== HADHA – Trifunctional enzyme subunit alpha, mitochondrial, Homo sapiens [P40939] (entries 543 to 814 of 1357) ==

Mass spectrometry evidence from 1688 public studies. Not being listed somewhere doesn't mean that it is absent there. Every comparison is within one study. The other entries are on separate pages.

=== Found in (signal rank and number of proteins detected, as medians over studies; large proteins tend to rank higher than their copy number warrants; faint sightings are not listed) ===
keratinocytes  rank 330 of 4100 (6 studies, 69 to 420)
epithelial cells  rank 280 of 2900 (1 study)
embryonic stem cells  rank 440 of 7100 (6 studies, 240 to 880)
QBI-293 cells  rank 440 of 7000 (1 study)
HaCaT cells  rank 250 of 2300 (10 studies, middle half 190 to 330)
myotubes  rank 270 of 2500 (3 studies, 130 to 590)
HK-2 cells (Homo sapiens with Severe acute respiratory syndrome coronavirus 2)  rank 350 of 4300 (1 study)
bronchial epithelial cells (Homo sapiens with Severe acute respiratory syndrome-related coronavirus)  rank 390 of 5400 (1 study)
decidua  rank 230 of 1900 (1 study)
induced regulatory T cells  rank 320 of 3500 (1 study)
PEER cells  rank 310 of 3400 (1 study)
dentate gyrus  rank 380 of 4900 (1 study)
middle temporal gyrus  rank 310 of 3200 (1 study)
colorectal adenoma  rank 390 of 5200 (2 studies, 360 to 420)
CFPAC-1 cells  rank 250 of 2200 (2 studies, 210 to 290)
duodenum  rank 200 of 1300 (2 studies, 190 to 210)
NCH82 cells  rank 280 of 2600 (1 study)
SCaBER cells  rank 410 of 5400 (1 study)
SK-MEL-147 cells  rank 500 of 8000 (1 study)
dental pulp  rank 160 of 870 (1 study)
anus  rank 280 of 2600 (1 study)
brain endothelial cells  rank 520 of 8500 (1 study)
BT-474 cells  rank 430 of 5800 (4 studies, 29 to 660)
infrarenal aorta  rank 270 of 2300 (1 study)
H460 cells  rank 390 of 4800 (2 studies, 350 to 440)
OCI-AML5 cells  rank 440 of 5900 (1 study)
thymus  rank 320 of 3100 (1 study)
Hs 766T cells  rank 280 of 2400 (2 studies, 180 to 380)
medulla oblongata  rank 310 of 2900 (1 study)
cerebral organoids  rank 420 of 5400 (9 studies, middle half 300 to 750)
EA.hy926 cells  rank 510 of 7900 (2 studies, 280 to 730)
dorsolateral prefrontal cortex  rank 300 of 2800 (1 study)
peritoneum  rank 100 of 320 (1 study)
frontal cortex  rank 340 of 3500 (6 studies, 220 to 700)
mature monocyte-derived dendritic cells (Homo sapiens with human herpesvirus 2)  rank 360 of 3800 (1 study)
HEK293T cells  rank 420 of 5200 (47 studies, middle half 330 to 590)
WPMY-1 cells  rank 320 of 3100 (1 study)
NCI-H1975 cells  rank 430 of 5500 (2 studies, 180 to 680)
glomerulus  rank 250 of 1800 (5 studies, 110 to 360)
SK-N-BE(2)-C cells  rank 400 of 4700 (1 study)
high-grade glioma  rank 340 of 3500 (2 studies, 200 to 490)
CD8+ CAR-T cells  rank 470 of 6400 (1 study)
prostate  rank 300 of 2500 (5 studies, 110 to 340)
RPE1 cells  rank 320 of 3000 (5 studies, 250 to 450)
PC-3 and PC-3M cells  rank 300 of 2600 (1 study)
SW620 cells  rank 420 of 5000 (6 studies, 130 to 820)
small airway  rank 300 of 2600 (1 study)
pancreatic islets  rank 410 of 4700 (3 studies, 120 to 430)
LN-229 cells  rank 260 of 2000 (2 studies, 260 to 270)
appendix  rank 270 of 2000 (1 study)
DAOY cells  rank 460 of 5900 (2 studies, 390 to 530)
MDA-MB-415 cells  rank 380 of 4000 (1 study)
HCT116 cells  rank 430 of 5100 (34 studies, middle half 340 to 600)
lung adenocarcinoma cells  rank 450 of 5600 (3 studies, 62 to 740)
Caki-2 cells  rank 270 of 2100 (2 studies, 200 to 350)
tonsil  rank 360 of 3600 (2 studies, 310 to 410)
MDA-MB-231 cells  rank 390 of 4200 (39 studies, middle half 290 to 640)
bronchial epithelial cells  rank 370 of 3700 (3 studies, 130 to 430)
myoblasts (Homo sapiens with Zika virus)  rank 350 of 3300 (1 study)
RPTEC/TERT1 cells  rank 350 of 3300 (2 studies, 340 to 360)
lung  rank 340 of 3100 (11 studies, middle half 190 to 430)
cardiac fibroblasts  rank 340 of 3200 (2 studies, 140 to 550)
OPM-2 cells  rank 550 of 8100 (1 study)
CA1 region of hippocampus  rank 450 of 5300 (1 study)
BT40 cells  rank 420 of 4600 (1 study)
epidermis  rank 270 of 1900 (5 studies, 110 to 920)
LX-2 cells  rank 530 of 7300 (2 studies, 230 to 830)
U251 cells  rank 460 of 5400 (3 studies, 380 to 520)
colon cancer cells  rank 490 of 6100 (1 study)
OVCAR-8 cells  rank 480 of 6000 (3 studies, 160 to 590)
HSB-2 cells  rank 360 of 3300 (1 study)
HEK293A cells  rank 410 of 4400 (1 study)
skin  rank 280 of 2000 (15 studies, middle half 210 to 380)
naive B cells  rank 360 of 3300 (2 studies, 250 to 470)
olfactory neuroepithelial cells  rank 340 of 2900 (1 study)
cytotrophoblast progenitor cells  rank 340 of 2900 (1 study)
neuroepithelial stem cells  rank 360 of 3200 (1 study)
dermis  rank 300 of 2300 (3 studies, 150 to 740)
iPS cells  rank 370 of 3400 (5 studies, 330 to 1300)
MelJuSo cells  rank 450 of 5000 (2 studies, 270 to 640)
pelvis bone marrow  rank 480 of 5500 (1 study)
placenta  rank 260 of 1600 (3 studies, 190 to 420)
OV81.2 cells  rank 550 of 7200 (1 study)
bone marrow-derived mesenchymal stromal cells  rank 170 of 650 (1 study)
blood neutrophils  rank 380 of 3500 (10 studies, middle half 340 to 590)
medulloblastoma tumor  rank 590 of 8300 (1 study)
mitral valve  rank 280 of 1900 (2 studies, 80 to 480)
CHME3 cells  rank 400 of 3800 (1 study)
HPNE cells  rank 460 of 4900 (1 study)
hCMEC/D3 cells  rank 490 of 5500 (2 studies, 130 to 840)
EGI-1 cells  rank 500 of 5800 (1 study)
induced neurons  rank 500 of 5900 (5 studies, 340 to 730)
SUIT-2 cells  rank 320 of 2300 (2 studies, 260 to 370)
hTERT RPE-1 cells  rank 560 of 7100 (3 studies, 260 to 700)
lymph node  rank 300 of 2000 (1 study)
C1R cells  rank 310 of 2200 (1 study)
hTERT-BJ-5ta fibroblasts  rank 320 of 2300 (1 study)
myoblasts  rank 340 of 2700 (2 studies, 330 to 360)
LM2 cells  rank 570 of 7400 (1 study)
head and neck squamous cell carcinoma tumor  rank 640 of 9200 (1 study)
carotid artery  rank 310 of 2200 (1 study)
MKN cells  rank 310 of 2200 (1 study)
stem cell-derived cerebral organoids  rank 500 of 5600 (1 study)
KURAMOCHI cells  rank 480 of 5100 (1 study)
telencephalic organoids  rank 510 of 5900 (1 study)
vertebra bone marrow  rank 500 of 5400 (1 study)
HEK293 cells  rank 500 of 5500 (52 studies, middle half 310 to 720)
intracellular in epithelial cells (Pseudomonas aeruginosa with Homo sapiens)  rank 440 of 4200 (1 study)
KARPAS-45 cells  rank 390 of 3400 (1 study)
platelets  rank 380 of 3100 (7 studies, 170 to 760)
A549-ACE2 cells (Homo sapiens with Severe acute respiratory syndrome-related coronavirus)  rank 510 of 5700 (1 study)
HAP1 cells  rank 570 of 7000 (12 studies, middle half 330 to 640)
alveolar type 2 epithelial cells  rank 340 of 2600 (1 study)
gingiva  rank 260 of 1400 (1 study)
HEL cells  rank 500 of 5500 (1 study)
RCC4 cells  rank 540 of 6300 (1 study)
CD4+ CAR-T cells  rank 490 of 5100 (1 study)
SK-HEP-1 cells  rank 410 of 3600 (1 study)
intervertebral disc  rank 260 of 1400 (1 study)
oral squamous cell carcinoma  rank 460 of 4600 (1 study)
AC16 cells  rank 550 of 6500 (2 studies, 400 to 700)
meninges  rank 360 of 2800 (2 studies, 180 to 540)
neuroblastoma cells  rank 360 of 2700 (2 studies, 150 to 560)
SK-MEL-2 cells  rank 560 of 6600 (1 study)
patient-derived glioblastoma cells  rank 450 of 4100 (1 study)
trophectoderm-like cells  rank 650 of 8600 (1 study)
H1299 cells  rank 600 of 7300 (3 studies, 200 to 700)
intrahepatic cholangiocarcinoma cell lines  rank 360 of 2700 (1 study)
low-grade serous ovarian cancer cells  rank 410 of 3400 (1 study)
iPSC-derived cortical neurons  rank 520 of 5500 (2 studies, 220 to 820)
thyroid  rank 310 of 1900 (3 studies, 270 to 330)
QH cells  rank 420 of 3500 (1 study)
MUTZ-3 cells  rank 460 of 4200 (1 study)
Huh-7 Lunet cells  rank 370 of 2700 (1 study)
neural stem cells  rank 650 of 8400 (2 studies, 590 to 720)
143B cells  rank 480 of 4500 (1 study)
HUVEC-CS cells  rank 550 of 5900 (1 study)
UT-7 cells  rank 550 of 5900 (1 study)
Jurkat cells  rank 510 of 5000 (20 studies, middle half 330 to 1000)
HFF-1 cells  rank 490 of 4700 (4 studies, 170 to 660)
Ramos cells  rank 480 of 4500 (5 studies, 160 to 720)
Caki-1 cells  rank 340 of 2200 (3 studies, 320 to 420)
SEM cells  rank 650 of 8100 (1 study)
temporal cortex  rank 500 of 4800 (2 studies, 410 to 590)
A2780 cells  rank 570 of 6100 (4 studies, 84 to 700)
iPSC-derived midbrain progenitor cells  rank 590 of 6700 (1 study)
T-REx-293 cells  rank 610 of 7100 (2 studies, 600 to 630)
induced pluripotent stem cells  rank 610 of 7000 (20 studies, middle half 380 to 780)
H441 cells  rank 640 of 7600 (3 studies, 280 to 850)
retina  rank 470 of 4100 (2 studies, 250 to 690)
jaw bone  rank 100 of 190 (1 study)
B cells  rank 400 of 2900 (3 studies, 180 to 930)
HGEK-16 gingival keratinocytes (Homo sapiens with Aggregatibacter aphrophilus with Aggregatibacter actinomycetemcomitans)  rank 420 of 3300 (1 study)
HFF-1 cells (Homo sapiens with Monkeypox virus)  rank 410 of 3000 (1 study)
HGEK-16 gingival keratinocytes (Homo sapiens with Aggregatibacter aphrophilus)  rank 430 of 3300 (1 study)
brainstem organoids  rank 410 of 3000 (1 study)
MFM223 and MDA-MB-231 cells  rank 620 of 6900 (1 study)
pluripotent stem cell-derived neurons  rank 470 of 4100 (1 study)
pancreatic tumor stroma  rank 330 of 1900 (1 study)
NIH:OVCAR-3 cells  rank 520 of 4900 (1 study)
HGEK-16 gingival keratinocytes  rank 420 of 3100 (1 study)
activated CD4+ T cells  rank 440 of 3400 (1 study)
SW48 cells  rank 440 of 3400 (1 study)
H1688 cells  rank 350 of 2200 (1 study)
T cells  rank 460 of 3700 (7 studies, 380 to 830)
articular chondrocytes  rank 480 of 4000 (2 studies, 410 to 550)
cholangiocytes  rank 660 of 7500 (1 study)
NCI-H23 cells  rank 560 of 5400 (2 studies, 230 to 900)
colon organoids  rank 440 of 3300 (3 studies, 110 to 540)
MOLT-16 cells  rank 450 of 3400 (1 study)
SQ20B cells  rank 440 of 3200 (1 study)
embryoid bodies  rank 660 of 7200 (1 study)
HGEK-16 gingival keratinocytes (Homo sapiens with Aggregatibacter actinomycetemcomitans)  rank 450 of 3300 (1 study)
olfactory mucosa  rank 450 of 3300 (1 study)
vestibular schwannoma  rank 180 of 530 (1 study)
iPSC-derived neurons  rank 640 of 6800 (6 studies, 410 to 700)
EBC-1 cells  rank 550 of 5000 (2 studies, 290 to 820)
amnion  rank 360 of 2100 (1 study)
H226 cells  rank 440 of 3100 (1 study)
oral squamous cell carcinoma tissue  rank 330 of 1700 (1 study)
CaOV3 cells  rank 560 of 5000 (1 study)
LS174T cells  rank 550 of 4700 (2 studies, 520 to 580)
AGS cells  rank 580 of 5300 (3 studies, 400 to 690)
choroid plexus organoids  rank 640 of 6300 (1 study)
testicular peritubular cells  rank 400 of 2600 (2 studies, 280 to 530)
P12-ICHIKAWA cells  rank 460 of 3300 (1 study)
HT-1080 cells  rank 570 of 5000 (5 studies, 300 to 900)
perirhinal cortex  rank 560 of 4900 (1 study)
OE33 cells  rank 540 of 4600 (2 studies, 330 to 760)
CCRF-CEM cells  rank 490 of 3600 (1 study)
OVSAHO cells  rank 570 of 5000 (1 study)
femoral artery  rank 490 of 3600 (1 study)
DU145 cells  rank 640 of 6200 (2 studies, 540 to 740)
HD-MB03 cells  rank 540 of 4300 (2 studies, 300 to 780)
circulating osteoprogenitor cells  rank 440 of 2900 (1 study)
WaGa cells (Homo sapiens with Merkel cell polyomavirus)  rank 530 of 4200 (1 study)
LPS141 cells  rank 670 of 6600 (1 study)
umbilical cord blood  rank 390 of 2200 (1 study)
alveoli  rank 310 of 1400 (1 study)
LOUCY cells  rank 500 of 3600 (1 study)
pancreatic ductal adenocarcinoma cells  rank 310 of 1400 (1 study)
NCI-H1650 cells  rank 480 of 3300 (1 study)
JHOC-5 cells  rank 690 of 6900 (2 studies, 480 to 900)
sputum  rank 390 of 2200 (2 studies, 340 to 440)
IGROV1 cells  rank 600 of 5200 (1 study)
BxPC-3 cells  rank 490 of 3300 (3 studies, 330 to 490)
DLD-1 cells  rank 520 of 3800 (9 studies, middle half 280 to 670)
melanoma  rank 720 of 7300 (3 studies, 120 to 1800)
Huh7 xenograft tumor (Homo sapiens with Mus musculus)  rank 560 of 4400 (1 study)
PeTa cells  rank 510 of 3700 (1 study)
H9 embryonic stem cells  rank 570 of 4600 (1 study)
oocytes  rank 380 of 1900 (1 study)
MOLM-13 cells  rank 600 of 4800 (4 studies, 140 to 700)
esophageal epithelium  rank 440 of 2500 (1 study)
HT-29 cells  rank 740 of 7100 (6 studies, 250 to 1100)
LUHMES cells  rank 600 of 4700 (2 studies, 300 to 900)
skull bone marrow  rank 580 of 4300 (1 study)
sural nerve  rank 270 of 920 (1 study)
T-ALL cells  rank 620 of 4800 (2 studies, 220 to 1000)
HEK293 Flp-In cells  rank 820 of 8400 (1 study)
adipose-derived stem cells  rank 500 of 3100 (1 study)
A375R cells  rank 680 of 5600 (1 study)
motor cortex  rank 500 of 3000 (1 study)
SNU-387 cells  rank 720 of 6300 (2 studies, 530 to 910)
aortic valve  rank 560 of 3800 (1 study)
HMEC-1 cells  rank 530 of 3300 (1 study)
HCC827 cells  rank 610 of 4500 (2 studies, 140 to 1100)
umbilical artery  rank 200 of 500 (1 study)
bone marrow mesenchymal progenitor cells  rank 540 of 3500 (1 study)
HK-2 cells  rank 630 of 4600 (2 studies, 290 to 960)
NCM460 cells  rank 340 of 1300 (1 study)
neural stem cell spheroids  rank 480 of 2600 (1 study)
SCC61 cells  rank 540 of 3300 (1 study)
iPSC-derived dopaminergic neurons  rank 880 of 8800 (1 study)
neural progenitor cells  rank 590 of 4000 (6 studies, 17 to 1000)
pancreatic stellate cells  rank 490 of 2800 (2 studies, 300 to 690)
CD8+ T cells  rank 460 of 2400 (4 studies, 180 to 590)
vertebral bone  rank 180 of 360 (1 study)
triple-negative breast cancer cells  rank 450 of 2300 (1 study)
Merkel cell carcinoma xenograft tumor (Homo sapiens with Mus musculus)  rank 990 of 11000 (1 study)
ovary  rank 580 of 3600 (2 studies, 530 to 620)
Expi293F cells  rank 560 of 3400 (1 study)
trigeminal ganglion  rank 460 of 2300 (1 study)
786-O cells  rank 320 of 1100 (4 studies, 36 to 600)
gastric tumor stroma  rank 380 of 1500 (1 study)
2-cell embryo  rank 760 of 6100 (1 study)
dermal microvascular endothelial cells  rank 810 of 6700 (2 studies, 160 to 1500)
HEK293T cells (Homo sapiens with Severe acute respiratory syndrome coronavirus 2)  rank 720 of 5200 (1 study)
PANC-1 and stellate cell co-culture  rank 470 of 2200 (1 study)
gastric tumor tissue immune cells  rank 400 of 1600 (1 study)
frontal lobe  rank 540 of 3000 (1 study)
JSQ-3 cells  rank 570 of 3300 (1 study)
HPB-ALL cells  rank 570 of 3200 (1 study)
H1944 cells  rank 520 of 2700 (1 study)
KGN cells  rank 640 of 4100 (3 studies, 270 to 720)
peripheral nerve  rank 210 of 450 (1 study)
hepatocyte-like cells  rank 580 of 3300 (1 study)
brain capillary  rank 200 of 390 (1 study)
amygdala  rank 420 of 1700 (1 study)
occipital cortex  rank 640 of 3800 (1 study)
thrombus  rank 440 of 1800 (2 studies, 390 to 480)
H1975 cells  rank 570 of 3000 (1 study)
BEAS-2B cells  rank 530 of 2500 (3 studies, 300 to 670)
germinal vesicle oocytes  rank 820 of 6000 (1 study)
naive pluripotent stem cells  rank 720 of 4300 (1 study)
skull  rank 710 of 4200 (2 studies, 350 to 1100)
parietal cortex  rank 670 of 3700 (1 study)
vertebral bone marrow  rank 300 of 760 (1 study)
lung alveoli  rank 450 of 1700 (1 study)
NLF cells  rank 660 of 3600 (1 study)
MSTO-211H spheroids  rank 210 of 360 (1 study)
iPSC-derived midbrain dopaminergic neurons  rank 920 of 6800 (2 studies, 800 to 1000)